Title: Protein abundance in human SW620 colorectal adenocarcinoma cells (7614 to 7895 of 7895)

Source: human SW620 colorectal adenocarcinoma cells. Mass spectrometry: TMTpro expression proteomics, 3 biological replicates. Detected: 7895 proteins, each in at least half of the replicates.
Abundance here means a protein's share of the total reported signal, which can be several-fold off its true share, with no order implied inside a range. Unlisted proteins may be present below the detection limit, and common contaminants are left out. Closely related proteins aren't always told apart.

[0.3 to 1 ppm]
Angiotensin-converting enzyme (ACE); Actin, alpha skeletal muscle (ACTA1); RAC-gamma serine/threonine-protein kinase (AKT3); Aldehyde dehydrogenase, dimeric NADP-preferring (ALDH3A1); Rho GTPase-activating protein 39 (ARHGAP39); Rho guanine nucleotide exchange factor 38 (ARHGEF38); Mitochondrial inner membrane protease ATP23 homolog (ATP23); Breast cancer type 2 susceptibility protein (BRCA2); Bromodomain testis-specific protein (BRDT); Butyrophilin subfamily 2 member A2 (BTN2A2); Calpain-6 (CAPN6); E3 ubiquitin-protein ligase CBL-B (CBLB); Coiled-coil domain-containing protein 138 (CCDC138); Centriole, cilia and spindle-associated protein (CCSAP); Cell division cycle-associated protein 7 (CDCA7); CUGBP Elav-like family member 2 (CELF2); Cholinephosphotransferase 1 (CHPT1); Chloride intracellular channel protein 5 (CLIC5); Collagen alpha-1(XVIII) chain (COL18A1); Complement receptor type 2 (CR2); Lambda-crystallin homolog (CRYL1); CTD small phosphatase-like protein (CTDSPL); NADH-cytochrome b5 reductase 2 (CYB5R2); Cytochrome b-245 light chain (CYBA); Cytochrome P450 2U1 (CYP2U1); DALR anticodon-binding domain-containing protein 3 (DALRD3); Diacylglycerol kinase eta (DGKH); Rho GTPase-activating protein 7 (DLC1); DnaJ homolog subfamily C member 16 (DNAJC16).
Protein DOP1A (DOP1A); Zinc finger protein neuro-d4 (DPF1); Diphthamide biosynthesis protein 3 (DPH3); tRNA-uridine aminocarboxypropyltransferase 2 (DTWD2); Dymeclin (DYM); Cytoplasmic dynein 2 intermediate chain 1 (DYNC2I1); E3 ubiquitin-protein ligase DZIP3 (DZIP3); Transcription factor E4F1 (E4F1); EEF1A lysine methyltransferase 2 (EEF1AKMT2); Ecto-NOX disulfide-thiol exchanger 1 (ENOX1); Ectonucleoside triphosphate diphosphohydrolase 4 (ENTPD4); Enhancer of polycomb homolog 1 (EPC1); Laforin (EPM2A); Fanconi anemia core complex-associated protein 20 (FAAP20); Protein FAM219A (FAM219A); Protein FAM222B (FAM222B); Protein FAM83B (FAM83B); Fanconi anemia group M protein (FANCM); Ferry endosomal RAB5 effector complex subunit 3 (FERRY3); Polypeptide N-acetylgalactosaminyltransferase 12 (GALNT12); Polypeptide N-acetylgalactosaminyltransferase 4 (GALNT4); Granule associated Rac and RHOG effector protein 1 (GARRE1); Guanine nucleotide-binding protein G(I)/G(S)/G(O) subunit gamma-2 (GNG2); E3 ISG15--protein ligase HERC5 (HERC5); Protein HEXIM2 (HEXIM2); 3-hydroxy-3-methylglutaryl-coenzyme A reductase (HMGCR); Homologous recombination OB-fold protein (HROB); Immunoglobulin superfamily member 3 (IGSF3); Inhibitor of nuclear factor kappa-B kinase subunit epsilon (IKBKE).
Interleukin-10 receptor subunit beta (IL10RB); Interleukin-18 (IL18); Interleukin-27 receptor subunit alpha (IL27RA); Inositol 1,4,5-triphosphate receptor associated 1 (IRAG1); 2-oxoglutarate and iron-dependent oxygenase JMJD4 (JMJD4); Histone acetyltransferase KAT6B (KAT6B); ER lumen protein-retaining receptor 1 (KDELR1); Lethal(3)malignant brain tumor-like protein 3 (L3MBTL3); Neutrophil gelatinase-associated lipocalin (LCN2); Phosphatidate phosphatase LPIN1 (LPIN1); Leucine-zipper-like transcriptional regulator 1 (LZTR1); Microtubule-associated protein 1A (MAP1A); MARVEL domain-containing protein 3 (MARVELD3); Sodium-dependent glucose transporter 1 (MFSD4B); [F-actin]-monooxygenase MICAL2 (MICAL2); MAP kinase-interacting serine/threonine-protein kinase 1 (MKNK1); E3 ubiquitin-protein ligase makorin-3 (MKRN3); M-phase-specific PLK1-interacting protein (MPLKIP); Melanoregulin (MREG); Methionine-R-sulfoxide reductase B1 (MSRB1); Metallothionein-3 (MT3); Interferon-induced GTP-binding protein Mx1 (MX1); Neurobeachin (NBEA); NEDD4 family-interacting protein 1 (NDFIP1); Protein NDRG2 (NDRG2); NADH dehydrogenase [ubiquinone] 1 alpha subcomplex subunit 1 (NDUFA1); Serine/threonine-protein kinase Nek4 (NEK4); 7-methylguanosine phosphate-specific 5'-nucleotidase (NT5C3B); Neurotensin receptor type 1 (NTSR1).
Nucleoside diphosphate-linked moiety X motif 6 (NUDT6); 2-oxoglutarate dehydrogenase-like, mitochondrial (OGDHL); Oxysterol-binding protein 2 (OSBP2); Prolyl 3-hydroxylase 3 (P3H3); Polyadenylate-binding protein 3 (PABPC3); ProSAAS (PCSK1N); Peroxisomal trans-2-enoyl-CoA reductase (PECR); GPI inositol-deacylase (PGAP1); GPI-N-acetylgalactosamine transferase PGAP4 (PGAP4); PHD finger protein 12 (PHF12); Protein PMS2CL (PMS2CL); POTE ankyrin domain family member F (POTEF); Protein phosphatase 1 regulatory subunit 14C (PPP1R14C); PR domain zinc finger protein 15 (PRDM15); Phosphatidylinositol 3,4,5-trisphosphate-dependent Rac exchanger 1 protein (PREX1); Receptor-type tyrosine-protein phosphatase delta (PTPRD); Ras-related protein Rab-40C (RAB40C); Ras-related protein Rab-6B (RAB6B); Ras-related protein Rap-2a (RAP2A); Retinol dehydrogenase 12 (RDH12); Receptor-interacting serine/threonine-protein kinase 4 (RIPK4); E3 ubiquitin-protein ligase RNF10 (RNF10); E3 ubiquitin-protein ligase RNF130 (RNF130); E3 ubiquitin-protein ligase RNF139 (RNF139); RUN domain-containing protein 1 (RUNDC1); SAM and SH3 domain-containing protein 1 (SASH1); Lathosterol oxidase (SC5D); Protein sidekick-1 (SDK1); Short-chain dehydrogenase/reductase family 9C member 7 (SDR9C7).
Selenoprotein K (SELENOK); Semaphorin-4D (SEMA4D); Plasminogen activator inhibitor 2 (SERPINB2); SET domain-containing protein 9 (SETD9); Swi5-dependent recombination DNA repair protein 1 homolog (SFR1); Paired amphipathic helix protein Sin3b (SIN3B); NAD-dependent protein deacetylase sirtuin-7 (SIRT7); Spindle and kinetochore-associated protein 2 (SKA2); Solute carrier family 41 member 3 (SLC41A3); Sorting nexin-11 (SNX11); Sorting nexin-24 (SNX24); Son of sevenless homolog 2 (SOS2); Nuclear body protein SP140-like protein (SP140L); Transcription factor Sp2 (SP2); Transcription factor Sp5 (SP5); Sphingosine kinase 2 (SPHK2); Spindle and centriole-associated protein 1 (SPICE1); Sprouty-related, EVH1 domain-containing protein 2 (SPRED2); Single-stranded DNA-binding protein 2 (SSBP2); CMP-N-acetylneuraminate-beta-galactosamide-alpha-2,3-sialyltransferase 4 (ST3GAL4); Striatin-interacting protein 2 (STRIP2); Histone-lysine N-methyltransferase SUV39H1 (SUV39H1); Synapsin-1 (SYN1); Synaptotagmin-7 (SYT7); TBC1 domain family member 25 (TBC1D25); TBC1 domain family member 7 (TBC1D7); Tigger transposable element-derived protein 2 (TIGD2); Trinucleotide repeat-containing gene 18 protein (TNRC18); TOX high mobility group box family member 3 (TOX3).
Protein-tyrosine sulfotransferase 1 (TPST1); Protein-tyrosine sulfotransferase 2 (TPST2); TNF receptor-associated factor 4 (TRAF4); Tastin (TROAP); Transient receptor potential cation channel subfamily M member 6 (TRPM6); Tsukushi (TSKU); Tetraspanin-1 (TSPAN1); Thiosulfate sulfurtransferase/rhodanese-like domain-containing protein 2 (TSTD2); Tubulin alpha-8 chain (TUBA8); Ubiquitin-conjugating enzyme E2 L5 (UBE2L5); Ubiquitin/ISG15-conjugating enzyme E2 L6 (UBE2L6); Ubiquitin-conjugating enzyme E2 W (UBE2W); Vesicle-associated membrane protein 5 (VAMP5); Vacuolar protein sorting-associated protein 26C (VPS26C); Protein YIF1B (YIF1B); Zinc finger and BTB domain-containing protein 10 (ZBTB10); Lateral signaling target protein 2 homolog (ZFYVE28); Zinc finger protein 532 (ZNF532); Zinc finger protein 547 (ZNF547); Zinc finger protein 562 (ZNF562); Zinc finger protein 76 (ZNF76).

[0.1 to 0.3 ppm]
Alpha/beta hydrolase domain-containing protein 17A (ABHD17A); 1-acylglycerol-3-phosphate O-acyltransferase ABHD5 (ABHD5); AFG2-interacting ribosome maturation factor (AIRIM); Activating molecule in BECN1-regulated autophagy protein 1 (AMBRA1); Amyloid beta precursor protein binding family B member 1 (APBB1); Ataxin-7 (ATXN7); Ataxin-7-like protein 2 (ATXN7L2); Tyrosine-protein kinase receptor UFO (AXL); Beta-1,4-galactosyltransferase 3 (B4GALT3); Beta-1,4-galactosyltransferase 4 (B4GALT4); Bublin coiled-coil protein (BBLN); Protein C1orf43 (C1orf43); Uncharacterized protein C6orf136 (C6orf136); CASP8-associated protein 2 (CASP8AP2); Caveolin-2 (CAV2).
Monocyte differentiation antigen CD14 (CD14); Cyclin-dependent kinase 19 (CDK19); Ceramide synthase 5 (CERS5); Carbohydrate sulfotransferase 12 (CHST12); Calsyntenin-2 (CLSTN2); Protein crumbs homolog 3 (CRB3); CREB-regulated transcription coactivator 2 (CRTC2); Neuferricin (CYB5D2); DnaJ homolog subfamily B member 8 (DNAJB8); Emopamil-binding protein-like (EBPL); Endosome/lysosome-associated apoptosis and autophagy regulator family member 2 (ELAPOR2); Enkurin domain-containing protein 1 (ENKD1); Protein FAM210B, mitochondrial (FAM210B); Fanconi anemia group F protein (FANCF); F-box/LRR-repeat protein 8 (FBXL8).
Fibronectin (FN1); Guanine nucleotide-binding protein G(z) subunit alpha (GNAZ); Homeobox protein Hox-D9 (HOXD9); Interleukin-17 receptor B (IL17RB); Bifunctional peptidase and (3S)-lysyl hydroxylase JMJD7 (JMJD7); KAT8 regulatory NSL complex subunit 1 (KANSL1); Kelch repeat and BTB domain-containing protein 7 (KBTBD7); Lysine-specific demethylase 5B (KDM5B); KH domain-containing, RNA-binding, signal transduction-associated protein 3 (KHDRBS3); Kinesin-like protein KIF26A (KIF26A); Kin of IRRE-like protein 1 (KIRREL1); Kelch-like protein 12 (KLHL12); Leucine-rich repeat-containing G-protein coupled receptor 6 (LGR6); Leucine-rich repeats and immunoglobulin-like domains protein 2 (LRIG2); LysM and putative peptidoglycan-binding domain-containing protein 2 (LYSMD2).
Amine oxidase [flavin-containing] A (MAOA); Mitogen-activated protein kinase kinase kinase kinase 2 (MAP4K2); Methyl-CpG-binding domain protein 1 (MBD1); Maestro heat-like repeat-containing protein family member 1 (MROH1); NADH-ubiquinone oxidoreductase chain 4 (MT-ND4); Microtubule cross-linking factor 3 (MTCL3); Deubiquitinase MYSM1 (MYSM1); NADH dehydrogenase [ubiquinone] 1 beta subcomplex subunit 2, mitochondrial (NDUFB2); Succinyl-CoA:3-ketoacid coenzyme A transferase 2, mitochondrial (OXCT2); Partitioning defective 3 homolog B (PARD3B); Protein mono-ADP-ribosyltransferase PARP10 (PARP10); Phosphoglycerate kinase 2 (PGK2); E3 SUMO-protein ligase PIAS1 (PIAS1); cAMP-dependent protein kinase inhibitor gamma (PKIG); 1-phosphatidylinositol 4,5-bisphosphate phosphodiesterase beta-4 (PLCB4).
Puratrophin-1 (PLEKHG4); Paraneoplastic antigen Ma1 (PNMA1); Patatin-like phospholipase domain-containing protein 2 (PNPLA2); Proline and serine-rich protein 1 (PROSER1); Rab11 family-interacting protein 5 (RAB11FIP5); Regulator of G-protein signaling 14 (RGS14); Regulating synaptic membrane exocytosis protein 1 (RIMS1); E3 ubiquitin-protein ligase RNF170 (RNF170); Ribosomal protein eL22-like (RPL22L1); Putative ribosomal protein eS26-like (RPS26P11); Histone-lysine N-methyltransferase SETD5 (SETD5); Shugoshin 2 (SGO2); Zinc transporter 6 (SLC30A6); Solute carrier family 35 member B1 (SLC35B1); VPS10 domain-containing receptor SorCS2 (SORCS2).
Transcription factor SOX-1 (SOX1); Transcription factor SOX-12 (SOX12); Sulfotransferase 1A3 (SULT1A3); Treslin (TICRR); Tigger transposable element-derived protein 1 (TIGD1); Thymosin beta-15B (TMSB15B); Trophoblast glycoprotein (TPBG); Transmembrane protein adipocyte-associated 1 (TPRA1); Short transient receptor potential channel 4 (TRPC4); Tau-tubulin kinase 2 (TTBK2); Tetratricopeptide repeat protein 7B (TTC7B); Transcription termination factor 1 (TTF1); UBX domain-containing protein 2A (UBXN2A); Ubiquitin carboxyl-terminal hydrolase 43 (USP43); von Willebrand factor A domain-containing protein 2 (VWA2).
Endoplasmic reticulum membrane adapter protein XK (XK); Xylosyltransferase 2 (XYLT2); Zinc finger protein ZFPM1 (ZFPM1); Zinc finger protein 273 (ZNF273); Zinc finger protein 324A (ZNF324); Zinc finger protein 468 (ZNF468); Zinc finger protein 69 (ZNF69); Zinc finger protein 746 (ZNF746).

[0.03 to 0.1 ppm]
Cotranscriptional regulator ARB2A (ARB2A); E3 ubiquitin-protein ligase CHFR (CHFR); Cytochrome P450 2W1 (CYP2W1); Dynein regulatory complex subunit 4 (GAS8); Insulin-like growth factor-binding protein 6 (IGFBP6); Kelch domain-containing protein 2 (KLHDC2); Leukocyte receptor cluster member 9 (LENG9); Octanoyl-[acyl-carrier-protein]:protein N-octanoyltransferase LIPT2, mitochondrial (LIPT2); Myosin regulatory light chain 12A (MYL12A); E3 ubiquitin-protein ligase RNF166 (RNF166); Sterol regulatory element-binding protein 2 (SREBF2); StAR-related lipid transfer protein 9 (STARD9); TBC1 domain family member 31 (TBC1D31); Transmembrane protein 106C (TMEM106C); Gamma-tubulin complex component 5 (TUBGCP5); Ubiquitin-conjugating enzyme E2 E2 (UBE2E2).

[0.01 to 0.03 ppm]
SNF-related serine/threonine-protein kinase (SNRK).

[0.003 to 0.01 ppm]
Colorectal mutant cancer protein (MCC).